# HexCer 42:1;O2

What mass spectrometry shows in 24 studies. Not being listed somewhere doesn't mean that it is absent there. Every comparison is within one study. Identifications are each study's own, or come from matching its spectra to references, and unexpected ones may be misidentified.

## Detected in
left ventricle (Homo sapiens); 2 studies
liver (Mus musculus); 2 studies
heart (Mus musculus); 2 studies
skeletal muscle (Danio rerio); 1 study
blood plasma (Homo sapiens); 1 study
22Rv1 cells (Homo sapiens); 1 study
HCT116 cells (Homo sapiens); 1 study
A375 cells (Homo sapiens); 1 study
HCT116 spheroids (Homo sapiens); 1 study
HT-29 spheroids (Homo sapiens); 1 study
U2OS cells (Homo sapiens); 1 study
MIA PaCa-2 cells (Homo sapiens); 1 study
frontal cortex (Homo sapiens); 1 study
RCC4 cells (Homo sapiens); 1 study
brain (Mus musculus); 1 study
brown adipose tissue (Mus musculus); 1 study
ear skin (Mus musculus); 1 study
kidney (Mus musculus); 1 study
skeletal muscle (Mus musculus); 1 study
retina (Mus musculus); 1 study
adipose tissue (Mus musculus); 1 study
mPDAC1 cells (Mus musculus); 1 study
pancreatic cancer cells (Mus musculus); 1 study
cerebral cortex (Mus musculus); 1 study
feces (Mus musculus); 1 study
blood serum (Rattus norvegicus); 1 study
hippocampus (Rattus norvegicus); 1 study
gastrocnemius muscle (Rattus norvegicus); 1 study
lung (Rattus norvegicus); 1 study
liver (Rattus norvegicus); 1 study
brown adipose tissue (Rattus norvegicus); 1 study
white adipose tissue (Rattus norvegicus); 1 study

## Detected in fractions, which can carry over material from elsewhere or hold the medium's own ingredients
frontal cortex, extracellular vesicles (Homo sapiens); 1 study
heart, mitochondria (Mus musculus); 1 study
skeletal muscle, mitochondria (Mus musculus); 1 study

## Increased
human HCT 116 colon carcinoma cells | outer layer of 3D spheroid vs 2D monolayer | 2.5× (n=4)
human HCT 116 colorectal cancer spheroids | cerulenin (IC50, 48 h) vs control | 2.2× (n=5)
heart of 75-day-old mice | CHCHD10 S55L mutant vs wild type, both on control diet | 1.8× (n=8)
KrasG12D; Trp53-null mouse pancreatic ductal adenocarcinoma cells (mPDAC1) cultured in RPMI-1640 | lipid-depleted vs lipid-replete serum, in RPMI | 9.5× (n=3)

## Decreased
brown adipose tissue of 8-10 week old male C57BL/6J mice | Fads2 knockout vs wild type | 2.3× (n=3)